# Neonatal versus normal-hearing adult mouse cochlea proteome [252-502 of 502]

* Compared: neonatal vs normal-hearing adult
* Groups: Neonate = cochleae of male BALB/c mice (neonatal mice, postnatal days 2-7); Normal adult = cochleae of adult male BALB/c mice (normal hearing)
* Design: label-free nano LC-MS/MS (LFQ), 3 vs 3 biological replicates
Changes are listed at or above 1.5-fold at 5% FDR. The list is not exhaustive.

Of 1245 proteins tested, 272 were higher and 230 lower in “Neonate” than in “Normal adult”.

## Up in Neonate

| Symbol | Fold | Consistent replicates | q |
| --- | --- | --- | --- |
| Htra1 | 3.1-fold | 3/3 | 0.001 |
| Rpl3 | 3-fold | 3/3 | 0.005 |
| Calr | 3-fold | 3/3 | 0.003 |
| Serbp1 | 3-fold | 3/3 | 0.004 |
| Mmp2 | 3-fold | 3/3 | 0.009 |
| St13 | 3-fold | 3/3 | 0.001 |
| Nedd4 | 3-fold | 3/3 | 0.001 |
| Rps9 | 3-fold | 3/3 | 0.02 |
| Rpl9 | 2.9-fold | 3/3 | 0.009 |
| Snw1 | 2.9-fold | 3/3 | 0.01 |
| Tmsb10 | 2.9-fold | 3/3 | 0.001 |
| Ranbp3 | 2.9-fold | 3/3 | 0.009 |
| Lsm8 | 2.9-fold | 3/3 | 0.004 |
| Atp5pd | 2.8-fold | 3/3 | 0.04 |
| Fabp5 | 2.8-fold | 3/3 | 0.006 |
| Rplp0 | 2.8-fold | 3/3 | 0.003 |
| Banf1 | 2.8-fold | 3/3 | 0.004 |
| Rps11 | 2.8-fold | 3/3 | 0.03 |
| Idi1 | 2.8-fold | 3/3 | 0.01 |
| Sf3a1 | 2.8-fold | 3/3 | 0.01 |
| Ncl | 2.8-fold | 3/3 | 0.002 |
| Npc2 | 2.8-fold | 3/3 | 0.01 |
| Snx6 | 2.7-fold | 3/3 | 0.002 |
| Snrpd2 | 2.7-fold | 3/3 | 0.02 |
| Pdia6 | 2.7-fold | 3/3 | 0.003 |
| Tubb2b | 2.7-fold | 3/3 | 0.004 |
| Sh3gl1 | 2.7-fold | 3/3 | 0.02 |
| Dhfr | 2.7-fold | 3/3 | 0.01 |
| Serpinh1 | 2.7-fold | 3/3 | 0.002 |
| Uqcrc2 | 2.7-fold | 3/3 | 0.05 |
| Pfdn6 | 2.7-fold | 3/3 | 0.01 |
| Cnpy2 | 2.7-fold | 3/3 | 0.007 |
| Kctd12 | 2.6-fold | 3/3 | 0.005 |
| Calu | 2.6-fold | 3/3 | 0.002 |
| Efemp2 | 2.6-fold | 3/3 | 0.04 |
| Lrpap1 | 2.6-fold | 3/3 | 0.004 |
| Fam114a1 | 2.6-fold | 3/3 | 0.01 |
| Smarcc2 | 2.6-fold | 3/3 | 0.02 |
| Btf3l4 | 2.6-fold | 3/3 | 0.04 |
| Ppa1 | 2.6-fold | 3/3 | 0.002 |
| Syncrip | 2.6-fold | 3/3 | 0.005 |
| Snrpd3 | 2.6-fold | 3/3 | 0.005 |
| Anxa6 | 2.5-fold | 3/3 | 0.02 |
| Erp29 | 2.5-fold | 3/3 | 0.007 |
| Hdlbp | 2.5-fold | 3/3 | 0.003 |
| Fubp1 | 2.5-fold | 3/3 | 0.005 |
| Matr3 | 2.5-fold | 3/3 | 0.009 |
| Txndc5 | 2.5-fold | 3/3 | 0.01 |
| Fscn1 | 2.4-fold | 3/3 | 0.005 |
| Pbdc1 | 2.4-fold | 3/3 | 0.04 |
| Hdgf | 2.4-fold | 3/3 | 0.006 |
| Rcn2 | 2.4-fold | 3/3 | 0.007 |
| Sfpq | 2.4-fold | 3/3 | 0.002 |
| Hmgcs1 | 2.4-fold | 3/3 | 0.02 |
| Cdv3 | 2.3-fold | 3/3 | 0.03 |
| Rps27a/Uba52/Ubb/… | 2.3-fold | 3/3 | 0.007 |
| Rps17 | 2.3-fold | 3/3 | 0.05 |
| Cthrc1 | 2.3-fold | 3/3 | 0.03 |
| Eif4b | 2.3-fold | 3/3 | 0.01 |
| Rps2 | 2.3-fold | 3/3 | 0.004 |
| Hnrnpu | 2.3-fold | 3/3 | 0.009 |
| Snrpf | 2.3-fold | 3/3 | 0.05 |
| P4hb | 2.3-fold | 3/3 | 0.003 |
| Dpysl5 | 2.2-fold | 3/3 | 0.04 |
| Tjp1 | 2.2-fold | 3/3 | 0.02 |
| Nucb2 | 2.2-fold | 3/3 | 0.02 |
| Anxa3 | 2.2-fold | 3/3 | 0.02 |
| Cbx3 | 2.2-fold | 3/3 | 0.006 |
| Kng1 | 2.2-fold | 3/3 | 0.02 |
| Puf60 | 2.2-fold | 3/3 | 0.01 |
| Hspa5 | 2.2-fold | 3/3 | 0.002 |
| Mapre1 | 2.1-fold | 3/3 | 0.008 |
| Myh10 | 2.1-fold | 3/3 | 0.03 |
| Lrrc47 | 2.1-fold | 3/3 | 0.01 |
| Mesd | 2.1-fold | 3/3 | 0.01 |
| Eef1b | 2.1-fold | 3/3 | 0.01 |
| Ddx17 | 2.1-fold | 3/3 | 0.02 |
| Map4 | 2.1-fold | 3/3 | 0.005 |
| Nsfl1c | 2.1-fold | 3/3 | 0.01 |
| Sparc | 2-fold | 3/3 | 0.009 |
| Hnrnph1 | 2-fold | 3/3 | 0.01 |
| Mmp9 | 2-fold | 3/3 | 0.02 |
| Prdx4 | 2-fold | 3/3 | 0.008 |
| Col11a2 | 2-fold | 3/3 | 0.02 |
| Rpl23 | 2-fold | 3/3 | 0.02 |
| Anxa7 | 2-fold | 3/3 | 0.03 |
| Nid1 | 2-fold | 3/3 | 0.02 |
| Ptbp1 | 2-fold | 3/3 | 0.006 |
| Rps20 | 2-fold | 3/3 | 0.02 |
| Trim28 | 2-fold | 3/3 | 0.005 |
| Psmc5 | 2-fold | 3/3 | 0.04 |
| Nap1l4 | 2-fold | 3/3 | 0.03 |
| Vim | 2-fold | 3/3 | 0.006 |
| Sh3glb1 | 1.9-fold | 3/3 | 0.04 |
| Rrbp1 | 1.9-fold | 3/3 | 0.05 |
| Rps12 | 1.9-fold | 3/3 | 0.004 |
| Psmb6 | 1.9-fold | 3/3 | 0.02 |
| Grcc10 | 1.9-fold | 3/3 | 0.02 |
| Metap2 | 1.9-fold | 3/3 | 0.04 |
| Rpl27 | 1.9-fold | 3/3 | 0.02 |
| Hsp90b1 | 1.9-fold | 3/3 | 0.004 |
| Eef1d | 1.8-fold | 3/3 | 0.007 |
| Hnrnpd | 1.8-fold | 3/3 | 0.02 |
| Eif3g | 1.8-fold | 3/3 | 0.02 |
| Prmt1 | 1.8-fold | 3/3 | 0.02 |
| Arcn1 | 1.8-fold | 3/3 | 0.03 |
| Chchd2 | 1.8-fold | 3/3 | 0.03 |
| Hnrnpab | 1.8-fold | 3/3 | 0.04 |
| Psmd14 | 1.8-fold | 3/3 | 0.04 |
| Hnrnpa0 | 1.8-fold | 3/3 | 0.02 |
| Hnrnpul2 | 1.8-fold | 3/3 | 0.05 |
| Ddx5 | 1.8-fold | 3/3 | 0.02 |
| Hnrnpa1 | 1.7-fold | 3/3 | 0.02 |
| Tpt1 | 1.7-fold | 3/3 | 0.05 |
| Rpl12 | 1.7-fold | 3/3 | 0.03 |
| Hnrnpk | 1.7-fold | 3/3 | 0.01 |
| Chmp4b | 1.7-fold | 3/3 | 0.04 |
| Khsrp | 1.7-fold | 3/3 | 0.02 |
| Rdx | 1.7-fold | 3/3 | 0.05 |
| Cnbp | 1.7-fold | 3/3 | 0.05 |
| Rpsa | 1.7-fold | 3/3 | 0.04 |
| Ube2n | 1.6-fold | 3/3 | 0.05 |
| Uchl1 | 1.6-fold | 3/3 | 0.04 |
| Idh1 | 1.6-fold | 3/3 | 0.04 |
| Cnn3 | 1.6-fold | 3/3 | 0.04 |
| Ubqln2 | 1.6-fold | 3/3 | 0.05 |
| Pdia3 | 1.6-fold | 3/3 | 0.05 |
| Hnrnpl | 1.6-fold | 3/3 | 0.05 |
| Anxa2 | 1.5-fold | 3/3 | 0.02 |
| Hnrnpf | 1.5-fold | 3/3 | 0.02 |
| Nono | 1.5-fold | 3/3 | 0.02 |

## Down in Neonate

| Symbol | Fold | Consistent replicates | q |
| --- | --- | --- | --- |
| Snca | 2.8-fold | 3/3 | 0.005 |
| Spr | 2.8-fold | 3/3 | 0.002 |
| Actn4 | 2.8-fold | 3/3 | 0.0007 |
| Gatd3 | 2.8-fold | 3/3 | 0.004 |
| Coro1b | 2.8-fold | 3/3 | 0.03 |
| Krt7 | 2.7-fold | 3/3 | 0.01 |
| Ogdh | 2.7-fold | 3/3 | 0.004 |
| Pnp | 2.7-fold | 3/3 | 0.002 |
| Arpc1b | 2.7-fold | 3/3 | 0.02 |
| Dnm1l | 2.7-fold | 3/3 | 0.002 |
| Dbi | 2.7-fold | 3/3 | 0.001 |
| Rnpep | 2.7-fold | 3/3 | 0.003 |
| Pls3 | 2.6-fold | 3/3 | 0.009 |
| Eml2 | 2.6-fold | 2/2 | 0.01 |
| Gc | 2.6-fold | 3/3 | 0.004 |
| Aco2 | 2.6-fold | 3/3 | 0.004 |
| Tmod1 | 2.6-fold | 2/2 | 0.03 |
| Eci1 | 2.6-fold | 3/3 | 0.004 |
| Hdhd2 | 2.6-fold | 3/3 | 0.006 |
| Gclm | 2.6-fold | 2/2 | 0.04 |
| Mdh1 | 2.6-fold | 3/3 | 0.0006 |
| Acadl | 2.6-fold | 3/3 | 0.02 |
| Acadsb | 2.5-fold | 3/3 | 0.03 |
| Samhd1 | 2.5-fold | 3/3 | 0.005 |
| Glrx | 2.5-fold | 3/3 | 0.02 |
| Tkt | 2.5-fold | 3/3 | 0.0008 |
| Aldh2 | 2.5-fold | 3/3 | 0.001 |
| Nsf | 2.5-fold | 3/3 | 0.007 |
| Hsph1 | 2.4-fold | 3/3 | 0.01 |
| Bpnt1 | 2.4-fold | 3/3 | 0.01 |
| Pgp | 2.4-fold | 3/3 | 0.004 |
| Aldh6a1 | 2.4-fold | 3/3 | 0.005 |
| Arpc3 | 2.4-fold | 3/3 | 0.01 |
| Cotl1 | 2.4-fold | 3/3 | 0.03 |
| Ndufa10 | 2.4-fold | 3/3 | 0.01 |
| Hbb-b1 | 2.4-fold | 3/3 | 0.004 |
| Arpc5l | 2.3-fold | 3/3 | 0.02 |
| Pgm1 | 2.3-fold | 3/3 | 0.02 |
| Eif4a2 | 2.3-fold | 3/3 | 0.02 |
| Wdr1 | 2.3-fold | 3/3 | 0.002 |
| Crip2 | 2.3-fold | 3/3 | 0.01 |
| Vapa | 2.3-fold | 2/2 | 0.02 |
| Anxa1 | 2.3-fold | 3/3 | 0.009 |
| Sparcl1 | 2.3-fold | 3/3 | 0.007 |
| Mapk3 | 2.3-fold | 2/2 | 0.02 |
| Aldoa | 2.3-fold | 3/3 | 0.002 |
| Sucla2 | 2.2-fold | 3/3 | 0.02 |
| Rac2 | 2.2-fold | 3/3 | 0.04 |
| Idh3a | 2.2-fold | 3/3 | 0.02 |
| Taldo1 | 2.2-fold | 3/3 | 0.01 |
| Gsr | 2.2-fold | 3/3 | 0.01 |
| Dynll2 | 2.2-fold | 3/3 | 0.03 |
| Cltc | 2.2-fold | 3/3 | 0.01 |
| Actr2 | 2.2-fold | 3/3 | 0.01 |
| Npepps | 2.2-fold | 3/3 | 0.007 |
| Coro7 | 2.2-fold | 3/3 | 0.007 |
| Tubb4a | 2.2-fold | 3/3 | 0.02 |
| Etfdh | 2.2-fold | 3/3 | 0.02 |
| Vasp | 2.1-fold | 3/3 | 0.03 |
| Uap1l1 | 2.1-fold | 3/3 | 0.01 |
| Tln1 | 2.1-fold | 3/3 | 0.02 |
| Cndp2 | 2.1-fold | 3/3 | 0.005 |
| C3 | 2.1-fold | 3/3 | 0.01 |
| Tpd52 | 2.1-fold | 3/3 | 0.02 |
| Apoe | 2.1-fold | 3/3 | 0.02 |
| Pgam1 | 2.1-fold | 3/3 | 0.002 |
| Sod2 | 2.1-fold | 3/3 | 0.02 |
| Gstp1/Gstp2 | 2.1-fold | 3/3 | 0.009 |
| Epb41l2 | 2.1-fold | 3/3 | 0.03 |
| Gapdh | 2-fold | 3/3 | 0.004 |
| Galm | 2-fold | 3/3 | 0.02 |
| Ldha | 2-fold | 3/3 | 0.02 |
| Acadvl | 2-fold | 3/3 | 0.05 |
| Zyx | 2-fold | 3/3 | 0.03 |
| Tubb4b | 2-fold | 3/3 | 0.02 |
| Ndufv1 | 1.9-fold | 3/3 | 0.03 |
| Arpc2 | 1.9-fold | 3/3 | 0.03 |
| Hprt1 | 1.9-fold | 3/3 | 0.05 |
| Actg1 | 1.9-fold | 3/3 | 0.02 |
| Isoc2a | 1.9-fold | 3/3 | 0.03 |
| Ppp1r1b | 1.9-fold | 3/3 | 0.04 |
| Nars1 | 1.9-fold | 3/3 | 0.02 |
| Pgk1 | 1.9-fold | 3/3 | 0.006 |
| Nefl | 1.9-fold | 3/3 | 0.01 |
| Pygb | 1.9-fold | 3/3 | 0.04 |
| Dld | 1.9-fold | 3/3 | 0.04 |
| Prdx5 | 1.8-fold | 3/3 | 0.005 |
| Alb | 1.8-fold | 3/3 | 0.01 |
| Pkm | 1.8-fold | 3/3 | 0.006 |
| Cp | 1.8-fold | 3/3 | 0.04 |
| Ak3 | 1.8-fold | 3/3 | 0.03 |
| Vps35 | 1.8-fold | 3/3 | 0.04 |
| Pura | 1.8-fold | 3/3 | 0.03 |
| Lgals1 | 1.8-fold | 3/3 | 0.007 |
| Sptbn1 | 1.8-fold | 3/3 | 0.05 |
| Eif1 | 1.8-fold | 3/3 | 0.05 |
| Eef2 | 1.8-fold | 3/3 | 0.02 |
| Lap3 | 1.8-fold | 3/3 | 0.02 |
| Etfa | 1.7-fold | 3/3 | 0.01 |
| Pgm2 | 1.7-fold | 3/3 | 0.05 |
| Septin9 | 1.7-fold | 3/3 | 0.04 |
| Akr1b1 | 1.7-fold | 3/3 | 0.01 |
| Prdx6 | 1.7-fold | 3/3 | 0.02 |
| Epyc | 1.7-fold | 3/3 | 0.02 |
| H2bc18 | 1.7-fold | 3/3 | 0.01 |
| Ddt | 1.7-fold | 3/3 | 0.04 |
| Cst3 | 1.7-fold | 3/3 | 0.04 |
| Serpina1b/Serpina1e | 1.7-fold | 3/3 | 0.02 |
| Sod1 | 1.7-fold | 3/3 | 0.05 |
| Selenbp1/Selenbp2 | 1.6-fold | 3/3 | 0.03 |
| Sdha | 1.6-fold | 3/3 | 0.02 |
| Msn | 1.6-fold | 3/3 | 0.02 |
| Hint1 | 1.6-fold | 3/3 | 0.02 |
| Impa1 | 1.6-fold | 3/3 | 0.03 |
| Capzb | 1.6-fold | 3/3 | 0.03 |
| Dusp3 | 1.6-fold | 3/3 | 0.05 |
| Capg | 1.5-fold | 3/3 | 0.05 |
| Dpysl2 | 1.5-fold | 3/3 | 0.04 |
| Serpinf1 | 1.5-fold | 3/3 | 0.04 |
| Rnh1 | 1.5-fold | 3/3 | 0.03 |